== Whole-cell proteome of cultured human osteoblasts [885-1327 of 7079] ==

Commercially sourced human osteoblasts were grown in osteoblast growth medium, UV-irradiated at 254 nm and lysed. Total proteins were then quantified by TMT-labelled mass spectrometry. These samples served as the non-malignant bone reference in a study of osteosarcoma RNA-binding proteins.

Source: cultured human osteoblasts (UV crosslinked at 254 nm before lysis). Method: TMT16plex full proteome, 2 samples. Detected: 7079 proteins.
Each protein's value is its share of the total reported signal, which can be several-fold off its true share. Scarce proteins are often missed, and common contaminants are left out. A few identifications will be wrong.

Eukaryotic initiation factor 4A-II (EIF4A2): 270 ppm; Putative ATP-dependent RNA helicase DHX30 (DHX30): 270 ppm; Tyrosine-protein kinase BAZ1B (BAZ1B): 270 ppm; Poly(U)-binding-splicing factor PUF60 (PUF60): 270 ppm; Syntaxin-5 (STX5): 270 ppm; Proteasome subunit alpha type-1 (PSMA1): 270 ppm; Rab3 GTPase-activating protein catalytic subunit (RAB3GAP1): 270 ppm; RNA-binding protein 14 (RBM14): 270 ppm; Dynactin subunit 2 (DCTN2): 270 ppm; Eukaryotic translation initiation factor 4B (EIF4B): 270 ppm; Transient receptor potential cation channel subfamily V member 2 (TRPV2): 270 ppm; Inactive tyrosine-protein kinase 7 (PTK7): 270 ppm; Serine/threonine-protein kinase Nek7 (NEK7): 260 ppm; Collagen alpha-1(V) chain (COL5A1): 260 ppm; Insulin-like growth factor 2 mRNA-binding protein 2 (IGF2BP2): 260 ppm.
Cytosolic purine 5'-nucleotidase (NT5C2): 260 ppm; Prolyl 3-hydroxylase 3 (P3H3): 260 ppm; Golgin subfamily A member 5 (GOLGA5): 260 ppm; Protein bicaudal D homolog 2 (BICD2): 260 ppm; Valine--tRNA ligase (VARS1): 260 ppm, found in 1 of 2; Proliferating cell nuclear antigen (PCNA): 260 ppm; Peptidyl-prolyl cis-trans isomerase FKBP4 (FKBP4): 260 ppm; 1-phosphatidylinositol 4,5-bisphosphate phosphodiesterase gamma-1 (PLCG1): 260 ppm; Prefoldin subunit 3 (VBP1): 260 ppm; Endophilin-B1 (SH3GLB1): 260 ppm; Sec1 family domain-containing protein 1 (SCFD1): 260 ppm; Pumilio homolog 3 (PUM3): 260 ppm; Nucleobindin-1 (NUCB1): 260 ppm; Pyruvate carboxylase, mitochondrial (PC): 260 ppm; Protein FAM50A (FAM50A): 260 ppm.
Protein PML (PML): 260 ppm; GRIP and coiled-coil domain-containing protein 2 (GCC2): 260 ppm; Heterogeneous nuclear ribonucleoprotein F (HNRNPF): 260 ppm; Charged multivesicular body protein 1a (CHMP1A): 260 ppm; Splicing factor 3A subunit 3 (SF3A3): 260 ppm; Cytosolic non-specific dipeptidase (CNDP2): 260 ppm; Apoptotic chromatin condensation inducer in the nucleus (ACIN1): 260 ppm; Adenylate kinase isoenzyme 1 (AK1): 260 ppm; Leucine zipper protein 1 (LUZP1): 260 ppm; FACT complex subunit SSRP1 (SSRP1): 260 ppm; Carbonyl reductase [NADPH] 3 (CBR3): 250 ppm; E3 ubiquitin-protein ligase TRIP12 (TRIP12): 250 ppm; Alpha-taxilin (TXLNA): 250 ppm; 60S ribosomal protein L17 (RPL17): 250 ppm; Lipoamide acyltransferase component of branched-chain alpha-keto acid dehydrogenase complex, mitochondrial (DBT): 250 ppm.
DNA-directed RNA polymerase subunit beta (POLR2B): 250 ppm; Oligoribonuclease, mitochondrial (REXO2): 250 ppm; Ubiquitin carboxyl-terminal hydrolase 24 (USP24): 250 ppm; BOS complex subunit NCLN (NCLN): 250 ppm; Signal transducer and activator of transcription 6 (STAT6): 250 ppm; Nicastrin (NCSTN): 250 ppm; Microtubule-associated protein 1S (MAP1S): 250 ppm; Epidermal growth factor receptor (EGFR): 250 ppm; Bifunctional 3'-phosphoadenosine 5'-phosphosulfate synthase 1 (PAPSS1): 250 ppm; Proteasome subunit beta type-3 (PSMB3): 250 ppm; COP9 signalosome complex subunit 2 (COPS2): 250 ppm; Adenylate kinase 2, mitochondrial (AK2): 250 ppm; 3-ketoacyl-CoA thiolase, mitochondrial (ACAA2): 250 ppm; Small ribosomal subunit protein eS12 (RPS12): 250 ppm; Mannosyl-oligosaccharide glucosidase (MOGS): 250 ppm.
Transmembrane 9 superfamily member 2 (TM9SF2): 250 ppm; Serine/threonine-protein phosphatase (PPP5C): 250 ppm; 72 kDa type IV collagenase (MMP2): 250 ppm; Phospholipid phosphatase 3 (PLPP3): 250 ppm; Protein SGT1 homolog (SUGT1): 250 ppm; HBS1-like protein (HBS1L): 250 ppm; Echinoderm microtubule-associated protein-like 1 (EML1): 250 ppm; Small nuclear ribonucleoprotein Sm D2 (SNRPD2): 250 ppm; Nesprin-2 (SYNE2): 250 ppm; Vacuolar protein sorting-associated protein 18 homolog (VPS18): 250 ppm; Leucine-rich repeat-containing protein 47 (LRRC47): 250 ppm; Ubiquitin carboxyl-terminal hydrolase 9X (USP9X): 250 ppm; Histone H1.5 (H1-5): 250 ppm; SPATS2-like protein (SPATS2L): 250 ppm; S-adenosylmethionine synthase isoform type-2 (MAT2A): 250 ppm.
Charged multivesicular body protein 4b (CHMP4B): 250 ppm; RUN and FYVE domain-containing protein 1 (RUFY1): 250 ppm; TBC1 domain family member 15 (TBC1D15): 250 ppm; ATP-dependent RNA helicase DDX42 (DDX42): 240 ppm; Drebrin (DBN1): 240 ppm; Endoplasmic reticulum resident protein 29 (ERP29): 240 ppm; Leukocyte elastase inhibitor (SERPINB1): 240 ppm; Farnesyl pyrophosphate synthase (FDPS): 240 ppm; eIF-2-alpha kinase GCN2 (EIF2AK4): 240 ppm; Thioredoxin reductase 1, cytoplasmic (TXNRD1): 240 ppm; Ribosomal protein L19 (RPL19): 240 ppm; Serine/threonine-protein kinase Nek9 (NEK9): 240 ppm; NSFL1 cofactor p47 (NSFL1C): 240 ppm; MTHFD1L protein (MTHFD1L): 240 ppm; Ras-associated and pleckstrin homology domains-containing protein 1 (RAPH1): 240 ppm.
Protein SET (SET): 240 ppm; Ras-related protein Rab-1B (RAB1B): 240 ppm; HEAT repeat-containing protein 1 (HEATR1): 240 ppm; Protein phosphatase 3 catalytic subunit alpha (PPP3CA): 240 ppm; Protein S100-A6 (S100A6): 240 ppm; Inverted formin-2 (INF2): 240 ppm; Eukaryotic translation initiation factor 2A (EIF2A): 240 ppm; FYVE and coiled-coil domain-containing protein 1 (FYCO1): 240 ppm; Coiled-coil domain-containing protein 93 (CCDC93): 240 ppm; Guanine nucleotide-binding protein G(s) subunit alpha isoforms short (GNAS): 240 ppm; Signal peptide, CUB and EGF-like domain-containing protein 3 (SCUBE3): 240 ppm; LRP chaperone MESD (MESD): 240 ppm; C-type mannose receptor 2 (MRC2): 240 ppm; Aminopeptidase B (RNPEP): 240 ppm; Serine/threonine-protein kinase MRCK beta (CDC42BPB): 240 ppm.
Integrin alpha-1 (ITGA1): 240 ppm; Eukaryotic translation initiation factor 2 subunit 2 (EIF2S2): 240 ppm; Tubulin-specific chaperone E (TBCE): 240 ppm; Neuron navigator 1 (NAV1): 240 ppm; RNA transcription, translation and transport factor protein (RTRAF): 240 ppm; UDP-N-acetylhexosamine pyrophosphorylase (UAP1): 240 ppm; Syntaxin-binding protein 1 (STXBP1): 240 ppm; Apoptosis-inducing factor 1, mitochondrial (AIFM1): 240 ppm; Tyrosine-protein phosphatase non-receptor type 11 (PTPN11): 240 ppm; Bcl-2-associated transcription factor 1 (BCLAF1): 240 ppm; Asparagine--tRNA ligase, cytoplasmic (NARS1): 240 ppm, found in 1 of 2; NADH-cytochrome b5 reductase 1 (CYB5R1): 240 ppm; Ubiquitin carboxyl-terminal hydrolase 15 (USP15): 240 ppm; Glutamine--fructose-6-phosphate aminotransferase [isomerizing] 2 (GFPT2): 240 ppm; Protein RRP5 homolog (PDCD11): 240 ppm.
Heterogeneous nuclear ribonucleoprotein R (HNRNPR): 240 ppm; Tyrosine-protein phosphatase non-receptor type 1 (PTPN1): 240 ppm; Signal transducer and activator of transcription 2 (STAT2): 240 ppm; Ran GTPase-activating protein 1 (RANGAP1): 240 ppm; Charged multivesicular body protein 2a (CHMP2A): 240 ppm; MAP7 domain-containing protein 1 (MAP7D1): 240 ppm; DNA-(apurinic or apyrimidinic site) lyase (APEX1): 240 ppm; 2,4-dienoyl-CoA reductase [(3E)-enoyl-CoA-producing], mitochondrial (DECR1): 240 ppm; Dynamin-like GTPase OPA1, mitochondrial (OPA1): 240 ppm; Interleukin enhancer-binding factor 2 (ILF2): 240 ppm; WD repeat-containing protein 44 (WDR44): 230 ppm; Proteasome subunit alpha type-7 (PSMA7): 230 ppm; Phosphatidylinositol 3-kinase catalytic subunit type 3 (PIK3C3): 230 ppm; Cysteine-rich protein 2 (CRIP2): 230 ppm; Apolipoprotein L2 (APOL2): 230 ppm.
Exocyst complex component 5 (EXOC5): 230 ppm; RNA polymerase II-associated protein 3 (RPAP3): 230 ppm; Heme oxygenase 1 (HMOX1): 230 ppm; TATA element modulatory factor (TMF1): 230 ppm; Serine/threonine-protein kinase 10 (STK10): 230 ppm; CTP synthase 1 (CTPS1): 230 ppm; Transmembrane emp24 domain-containing protein 3 (TMED3): 230 ppm; Adenine phosphoribosyltransferase (APRT): 230 ppm; WD repeat-containing protein 11 (WDR11): 230 ppm; Eukaryotic peptide chain release factor subunit 1 (ETF1): 230 ppm; Transmembrane emp24 domain-containing protein 9 (TMED9): 230 ppm; Anoctamin-10 (ANO10): 230 ppm; Dedicator of cytokinesis protein 1 (DOCK1): 230 ppm; Sorting nexin-1 (SNX1): 230 ppm; Ubiquitin-conjugating enzyme E2 N (UBE2N): 230 ppm.
Vesicle-associated membrane protein-associated protein A (VAPA): 230 ppm; Nucleosome assembly protein 1-like 1 (NAP1L1): 230 ppm; Ubiquitin-associated protein 2-like (UBAP2L): 230 ppm; Glutaminase kidney isoform, mitochondrial (GLS): 230 ppm; Valine--tRNA ligase (VARS): 230 ppm, found in 1 of 2; Nuclear pore complex protein Nup153 (NUP153): 230 ppm; Clathrin interactor 1 (CLINT1): 230 ppm; Chaperone Ric-8A (RIC8A): 230 ppm; Dual specificity mitogen-activated protein kinase kinase 3 (MAP2K3): 230 ppm; Small ribosomal subunit protein eS7 (RPS7): 230 ppm; Nuclear pore complex protein Nup155 (NUP155): 230 ppm; Flotillin-1 (FLOT1): 230 ppm; Exocyst complex component 1 (EXOC1): 230 ppm; 40S ribosomal protein S5 (RPS5): 230 ppm; Thymosin beta-4 (TMSB4X): 230 ppm.
LIM and senescent cell antigen-like-containing domain protein 1 (LIMS1): 230 ppm; Armadillo repeat-containing X-linked protein 2 (ARMCX2): 230 ppm; Protein transport protein Sec16A (SEC16A): 230 ppm; Carnitine O-acetyltransferase (CRAT): 230 ppm; Rabankyrin-5 (ANKFY1): 230 ppm; Serine/threonine-protein kinase WNK1 (WNK1): 230 ppm; Protein MON2 homolog (MON2): 230 ppm; Poly(rC)-binding protein 1 (PCBP1): 230 ppm; Endonuclease domain-containing 1 protein (ENDOD1): 220 ppm; Carboxypeptidase D (CPD): 220 ppm; Collagen alpha-2(V) chain (COL5A2): 220 ppm; Bleomycin hydrolase (BLMH): 220 ppm; Nicotinamide phosphoribosyltransferase (NAMPT): 220 ppm; 26S proteasome non-ATPase regulatory subunit 8 (PSMD8): 220 ppm; Phosphoserine aminotransferase (PSAT1): 220 ppm.
Aminoacyl tRNA synthase complex-interacting multifunctional protein 2 (AIMP2): 220 ppm; Unconventional myosin-Va (MYO5A): 220 ppm; Proteasome subunit alpha type (PSMA2): 220 ppm; V-type proton ATPase subunit d 1 (ATP6V0D1): 220 ppm; GDH/6PGL endoplasmic bifunctional protein (H6PD): 220 ppm; Protein DEK (DEK): 220 ppm; Epidermal growth factor receptor substrate 15-like 1 (EPS15L1): 220 ppm; Glycogen [starch] synthase, muscle (GYS1): 220 ppm; Peroxiredoxin-2 (PRDX2): 220 ppm; Protein CIP2A (KIAA1524): 220 ppm; NADH dehydrogenase [ubiquinone] iron-sulfur protein 2, mitochondrial (NDUFS2): 220 ppm; F-actin-capping protein subunit alpha-2 (CAPZA2): 220 ppm; FERM, RhoGEF and pleckstrin domain-containing protein 1 (FARP1): 220 ppm; ATPase family gene 2 protein homolog A (AFG2A): 220 ppm; Tyrosine-protein phosphatase non-receptor type 14 (PTPN14): 220 ppm.
E3 ubiquitin-protein ligase CHIP (STUB1): 220 ppm; Ubiquitin carboxyl-terminal hydrolase 47 (USP47): 220 ppm; Activated RNA polymerase II transcriptional coactivator p15 (SUB1): 220 ppm; Phosphatidylinositol 4-kinase type 2-alpha (PI4K2A): 220 ppm; Large ribosomal subunit protein eL33 (RPL35A): 220 ppm; Schlafen family member 5 (SLFN5): 220 ppm; Synaptopodin-2 (SYNPO2): 220 ppm; Phosphatidylinositol transfer protein beta isoform (PITPNB): 220 ppm; Peroxisomal acyl-coenzyme A oxidase 1 (ACOX1): 220 ppm; Cysteine and histidine-rich domain-containing protein 1 (CHORDC1): 220 ppm; Elongation factor G, mitochondrial (GFM1): 220 ppm; Serine/arginine repetitive matrix protein 2 (SRRM2): 220 ppm; Engulfment and cell motility protein 2 (ELMO2): 220 ppm; Tropomodulin-3 (TMOD3): 220 ppm; Nuclear pore complex protein Nup214 (NUP214): 220 ppm.
Torsin-1A-interacting protein 1 (TOR1AIP1): 220 ppm; RNA-binding protein 28 (RBM28): 220 ppm; Activator of 90 kDa heat shock protein ATPase homolog 1 (AHSA1): 220 ppm; Squamous cell carcinoma antigen recognized by T-cells 3 (SART3): 220 ppm; Transcription elongation factor SPT5 (SUPT5H): 220 ppm; Ubiquitin carboxyl-terminal hydrolase 7 (USP7): 220 ppm; Dipeptidyl peptidase 9 (DPP9): 220 ppm; Paxillin (PXN): 220 ppm; Transmembrane 9 superfamily member (TM9SF3): 220 ppm; Heat shock 70 kDa protein 1B (HSPA1B): 220 ppm; 5'-3' exoribonuclease 2 (XRN2): 220 ppm; Plasma membrane calcium-transporting ATPase 4 (ATP2B4): 220 ppm; Dolichyl-diphosphooligosaccharide--protein glycosyltransferase subunit STT3B (STT3B): 220 ppm; Integrin alpha-11 (ITGA11): 220 ppm; Phosphatidylethanolamine-binding protein 1 (PEBP1): 220 ppm.
Inactive glycosyltransferase 25 family member 3 (CERCAM): 220 ppm; Heterogeneous nuclear ribonucleoprotein D-like (HNRNPDL): 220 ppm; Zinc finger protein 638 (ZNF638): 220 ppm; Neuroplastin (NPTN): 220 ppm; Ras-related protein Rab-5C (RAB5C): 220 ppm; Inositol monophosphatase 1 (IMPA1): 210 ppm; PRA1 family protein 3 (ARL6IP5): 210 ppm; Secernin-1 (SCRN1): 210 ppm; Parkinson disease protein 7 (PARK7): 210 ppm; Asparagine synthetase [glutamine-hydrolyzing] (ASNS): 210 ppm; Inorganic pyrophosphatase 2, mitochondrial (PPA2): 210 ppm; DNA (cytosine-5)-methyltransferase 1 (DNMT1): 210 ppm; V-type proton ATPase 116 kDa subunit a 1 (ATP6V0A1): 210 ppm; Target of Myb1 membrane trafficking protein (TOM1): 210 ppm; Transcription elongation factor B (SIII), polypeptide 2 (18kDa, elongin B), isoform CRA_b (TCEB2): 210 ppm.
Gamma-tubulin complex component 2 (TUBGCP2): 210 ppm; Aflatoxin B1 aldehyde reductase member 2 (AKR7A2): 210 ppm; 14-3-3 protein gamma (YWHAG): 210 ppm; H/ACA ribonucleoprotein complex subunit DKC1 (DKC1): 210 ppm; Probable glutathione peroxidase 8 (GPX8): 210 ppm; GTP-binding protein 4 (GTPBP4): 210 ppm; Endoplasmic reticulum-Golgi intermediate compartment protein 1 (ERGIC1): 210 ppm; Nucleolar RNA helicase 2 (DDX21): 210 ppm; Peptidyl-prolyl cis-trans isomerase FKBP8 (FKBP8): 210 ppm; Ras GTPase-activating protein 3 (RASA3): 210 ppm; Sterol-4-alpha-carboxylate 3-dehydrogenase, decarboxylating (NSDHL): 210 ppm; Proteasome subunit alpha type-3 (PSMA3): 210 ppm; Large ribosomal subunit protein eL21 (RPL21): 210 ppm; Arfaptin-1 (ARFIP1): 210 ppm; Epididymal secretory protein E1 (NPC2): 210 ppm.
S-adenosylhomocysteine hydrolase-like protein 1 (AHCYL1): 210 ppm; Polypyrimidine tract binding protein 1, isoform CRA_b (PTBP1): 210 ppm; DnaJ homolog subfamily A member 2 (DNAJA2): 210 ppm; AP-1 complex subunit beta-1 (AP1B1): 210 ppm; Coatomer subunit epsilon (COPE): 210 ppm; PDZ and LIM domain protein 4 (PDLIM4): 210 ppm; Cytoplasmic dynein 1 light intermediate chain 2 (DYNC1LI2): 210 ppm; U2 small nuclear ribonucleoprotein A' (SNRPA1): 210 ppm; Peptidyl-prolyl cis-trans isomerase C (PPIC): 210 ppm; Midasin (MDN1): 210 ppm; SH3 domain-binding protein 4 (SH3BP4): 210 ppm; Cyclin-dependent kinase 1 (CDK1): 210 ppm; Phosphopentomutase (PGM2): 210 ppm; Cell cycle progression protein 1 (CCPG1): 210 ppm; Arf-GAP with coiled-coil, ANK repeat and PH domain-containing protein 2 (ACAP2): 210 ppm.
14-3-3 protein beta/alpha (YWHAB): 210 ppm; Tumor suppressor p53-binding protein 1 (TP53BP1): 210 ppm; Single-stranded DNA-binding protein, mitochondrial (SSBP1): 210 ppm; FK506-binding protein 15 (FKBP15): 210 ppm; Leucine-rich repeat-containing protein 40 (LRRC40): 210 ppm; GRIP1-associated protein 1 (GRIPAP1): 210 ppm; Eukaryotic translation initiation factor 3 subunit D (EIF3D): 210 ppm; CAAX prenyl protease 1 homolog (ZMPSTE24): 210 ppm; Pyridoxal kinase (PDXK): 210 ppm; Ribosomal protein S6 kinase alpha-3 (RPS6KA3): 210 ppm; Catalase (CAT): 210 ppm; Heterogeneous nuclear ribonucleoprotein H (HNRNPH1): 210 ppm; Endoplasmic reticulum-Golgi intermediate compartment protein 2 (ERGIC2): 210 ppm; Glutamine--tRNA ligase (QARS): 210 ppm, found in 1 of 2; Transcription elongation factor SPT6 (SUPT6H): 210 ppm.
Small ribosomal subunit protein mS29 (DAP3): 210 ppm; Large ribosomal subunit protein uL15 (RPL27A): 210 ppm; Quinone oxidoreductase PIG3 (TP53I3): 210 ppm; Gamma-soluble NSF attachment protein (NAPG): 210 ppm; Small subunit processome component 20 homolog (UTP20): 210 ppm; 3-hydroxyisobutyryl-CoA hydrolase, mitochondrial (HIBCH): 210 ppm; Spartin (SPART): 210 ppm; Proteasomal ubiquitin receptor ADRM1 (ADRM1): 210 ppm; Serine/threonine-protein phosphatase 2A 56 kDa regulatory subunit delta isoform (PPP2R5D): 210 ppm; Pre-mRNA-processing factor 6 (PRPF6): 210 ppm; Large ribosomal subunit protein eL30 (RPL30): 210 ppm; Polyadenylate-binding protein 4 (PABPC4): 210 ppm; Heme oxygenase 2 (HMOX2): 210 ppm; Asparagine--tRNA ligase, cytoplasmic (NARS): 210 ppm, found in 1 of 2; Rho guanine nucleotide exchange factor 2 (ARHGEF2): 210 ppm.
Protein O-mannosyl-transferase TMTC3 (TMTC3): 210 ppm; Multidrug resistance-associated protein 1 (ABCC1): 210 ppm; Arf-GAP with SH3 domain, ANK repeat and PH domain-containing protein 1 (ASAP1): 210 ppm; Echinoderm microtubule-associated protein-like 2 (EML2): 210 ppm; Tubulin-folding cofactor B (TBCB): 210 ppm; Charged multivesicular body protein 2b (CHMP2B): 200 ppm; Oxysterol-binding protein 1 (OSBP): 200 ppm; Ras-related protein Rab-34, isoform NARR (RAB34): 200 ppm; Sacsin (SACS): 200 ppm; Exportin-5 (XPO5): 200 ppm; Golgi integral membrane protein 4 (GOLIM4): 200 ppm; Synaptojanin-2 (SYNJ2): 200 ppm; Protein NDRG1 (NDRG1): 200 ppm; Superoxide dismutase (SOD2): 200 ppm; Mitogen-activated protein kinase kinase kinase kinase 5 (MAP4K5): 200 ppm.
Phostensin (PPP1R18): 200 ppm; Thioredoxin-related transmembrane protein 1 (TMX1): 200 ppm; Clustered mitochondria protein homolog (CLUH): 200 ppm; SPARC (SPARC): 200 ppm; Endosialin (CD248): 200 ppm; RuvB-like 1 (RUVBL1): 200 ppm; COP9 signalosome complex subunit 3 (COPS3): 200 ppm; HLA class I histocompatibility antigen, C alpha chain (HLA-C): 200 ppm; Protein ELYS (AHCTF1): 200 ppm; Mannose-1-phosphate guanylyltransferase catalytic subunit beta (GMPPB): 200 ppm; Splicing factor U2AF 65 kDa subunit (U2AF2): 200 ppm; Rab GTPase-binding effector protein 1 (RABEP1): 200 ppm; Ran-specific GTPase-activating protein (RANBP1): 200 ppm; Twinfilin-2 (TWF2): 200 ppm; Large ribosomal subunit protein eL22 (RPL22): 200 ppm.
Lysyl oxidase homolog 2 (LOXL2): 200 ppm; Ubiquitin-protein ligase E3A (UBE3A): 200 ppm; Small ribosomal subunit protein eS6 (RPS6): 200 ppm; Transforming protein RhoA (RHOA): 200 ppm; Condensin complex subunit 1 (NCAPD2): 200 ppm; Testis-expressed protein 10 (TEX10): 200 ppm; EMILIN-1 (EMILIN1): 200 ppm; Serine palmitoyltransferase 2 (SPTLC2): 200 ppm; Cell division cycle 27, isoform CRA_c (CDC27): 200 ppm; U3 small nucleolar RNA-associated protein 14 homolog A (UTP14A): 200 ppm; Aggrecan core protein (ACAN): 200 ppm; Kinesin-like protein (KIF23): 200 ppm; Large ribosomal subunit protein uL29 (RPL35): 200 ppm; Guanine nucleotide-binding protein subunit alpha-11 (GNA11): 200 ppm; Hydroxymethylglutaryl-CoA synthase, cytoplasmic (HMGCS1): 200 ppm.
Dipeptidyl peptidase 3 (DPP3): 200 ppm; All-trans-retinol 13,14-reductase (RETSAT): 200 ppm; Isopentenyl-diphosphate Delta-isomerase 1 (IDI1): 200 ppm; Exocyst complex component 7 (EXOC7): 200 ppm; 2-hydroxyacyl-CoA lyase 2 (ILVBL): 200 ppm; NADH dehydrogenase [ubiquinone] 1 alpha subcomplex assembly factor 2 (NDUFAF2): 200 ppm; CLIP-associating protein 1 (CLASP1): 200 ppm; Sorting nexin-17 (SNX17): 200 ppm; PC4 and SFRS1-interacting protein (PSIP1): 200 ppm; Enhancer of mRNA-decapping protein 4 (EDC4): 200 ppm; Glyoxalase domain-containing protein 4 (GLOD4): 200 ppm; Centromere-associated protein E (CENPE): 200 ppm; Pre-mRNA-processing factor 19 (PRPF19): 200 ppm; cAMP-dependent protein kinase type II-alpha regulatory subunit (PRKAR2A): 200 ppm; Alkyldihydroxyacetonephosphate synthase, peroxisomal (AGPS): 200 ppm.
NADH dehydrogenase [ubiquinone] 1 alpha subcomplex subunit 9, mitochondrial (NDUFA9): 200 ppm; V-type proton ATPase 116 kDa subunit a 3 (TCIRG1): 200 ppm; Melanoma inhibitory activity protein 2 (G3V599): 200 ppm; Beta-2-syntrophin (SNTB2): 200 ppm; Intersectin-1 (ITSN1): 200 ppm; Malectin (MLEC): 200 ppm; Integral membrane protein 2B (ITM2B): 200 ppm; Zinc finger RNA-binding protein (ZFR): 200 ppm; 5'-3' exonuclease PLD3 (PLD3): 200 ppm; Large ribosomal subunit protein eL38 (RPL38): 200 ppm; Spermine synthase (SMS): 200 ppm; Ras GTPase-activating-like protein IQGAP3 (IQGAP3): 200 ppm; High mobility group protein B1 (HMGB1): 200 ppm; Protein O-glucosyltransferase 1 (POGLUT1): 200 ppm; Histone H1.10 (H1-10): 190 ppm.
Scaffold attachment factor B1 (SAFB): 190 ppm; Nestin (NES): 190 ppm; Protein kinase C alpha type (PRKCA): 190 ppm; Exportin-7 (XPO7): 190 ppm; SAM and SH3 domain-containing protein 1 (SASH1): 190 ppm; Translin (TSN): 190 ppm; DnaJ homolog subfamily C member 7 (DNAJC7): 190 ppm; Cytoplasmic dynein 1 intermediate chain 2 (DYNC1I2): 190 ppm; Lysosomal protective protein (CTSA): 190 ppm; Splicing factor 45 (RBM17): 190 ppm; Carnitine O-palmitoyltransferase 1, liver isoform (CPT1A): 190 ppm; U4/U6 small nuclear ribonucleoprotein Prp31 (PRPF31): 190 ppm; Thrombospondin-2 (THBS2): 190 ppm; Homeobox protein cut-like 1 (CUX1): 190 ppm; Splicing factor 1 (SF1): 190 ppm.
BAG family molecular chaperone regulator 2 (BAG2): 190 ppm; Paired amphipathic helix protein Sin3a (SIN3A): 190 ppm; Ataxin-2 (ATXN2): 190 ppm; Nuclear factor NF-kappa-B p100 subunit (NFKB2): 190 ppm; YLP motif-containing protein 1 (YLPM1): 190 ppm; Protein PALS2 (PALS2): 190 ppm; Adapter molecule crk (CRK): 190 ppm; Eukaryotic translation initiation factor 3 subunit G (EIF3G): 190 ppm; Ferritin heavy chain (FTH1): 190 ppm; Large ribosomal subunit protein eL36 (RPL36): 190 ppm; Centromere/kinetochore protein zw10 homolog (ZW10): 190 ppm; Very-long-chain enoyl-CoA reductase (TECR): 190 ppm; Omega-amidase NIT2 (NIT2): 190 ppm; Aminoacyl tRNA synthase complex-interacting multifunctional protein 1 (AIMP1): 190 ppm; Ras-related protein Rab-8B (RAB8B): 190 ppm.
THO complex subunit 4 (ALYREF): 190 ppm; Protein S100-A10 (S100A10): 190 ppm; Tetraspanin (CD151): 190 ppm; Syntaxin-12 (STX12): 190 ppm; Acidic leucine-rich nuclear phosphoprotein 32 family member B (ANP32B): 190 ppm; Tumor susceptibility gene 101 protein (TSG101): 190 ppm; Phosphoribosylformylglycinamidine synthase (PFAS): 190 ppm; DnaJ homolog subfamily C member 8 (DNAJC8): 190 ppm; Actin filament-associated protein 1 (AFAP1): 190 ppm; Heterogeneous nuclear ribonucleoprotein H2 (HNRNPH2): 190 ppm; Histone-arginine methyltransferase CARM1 (CARM1): 190 ppm; Protein furry homolog-like (FRYL): 190 ppm; Geranylgeranyl transferase type-2 subunit alpha (RABGGTA): 190 ppm; Serine/threonine-protein phosphatase 6 catalytic subunit (PPP6C): 190 ppm; Long-chain-fatty-acid--CoA ligase 1 (ACSL1): 190 ppm.
CD2-associated protein (CD2AP): 190 ppm; Beta-1-syntrophin (SNTB1): 190 ppm; GRB10-interacting GYF protein 2 (GIGYF2): 190 ppm; Methanethiol oxidase (SELENBP1): 190 ppm; Enoyl-CoA delta isomerase 2, mitochondrial (ECI2): 190 ppm; Glycogen debranching enzyme (AGL): 190 ppm; WD repeat and FYVE domain-containing protein 1 (WDFY1): 190 ppm; Ras GTPase-activating protein 1 (RASA1): 190 ppm; Rho-related GTP-binding protein RhoG (RHOG): 190 ppm; Leucine-rich repeat flightless-interacting protein 1 (LRRFIP1): 190 ppm; Pericentriolar material 1 protein (PCM1): 190 ppm; Ectonucleotide pyrophosphatase/phosphodiesterase family member 1 (ENPP1): 190 ppm; Tricarboxylate transport protein, mitochondrial (SLC25A1): 190 ppm; Electrogenic aspartate/glutamate antiporter SLC25A13, mitochondrial (SLC25A13): 190 ppm; Serine/threonine-protein kinase N2 (PKN2): 190 ppm.
Peptidyl-prolyl cis-trans isomerase D (PPID): 190 ppm; Ubiquitin fusion degradation protein 1 homolog (UFD1L): 190 ppm; Dual E2 ubiquitin-conjugating enzyme/E3 ubiquitin-protein ligase BIRC6 (BIRC6): 190 ppm; Inositol 1,4,5-trisphosphate-gated calcium channel ITPR3 (ITPR3): 190 ppm; Protein transport protein Sec24C (SEC24C): 190 ppm; Growth factor receptor-bound protein 2 (GRB2): 190 ppm; Methylmalonate-semialdehyde/malonate-semialdehyde dehydrogenase [acylating], mitochondrial (ALDH6A1): 190 ppm; Gem-associated protein 5 (GEMIN5): 190 ppm.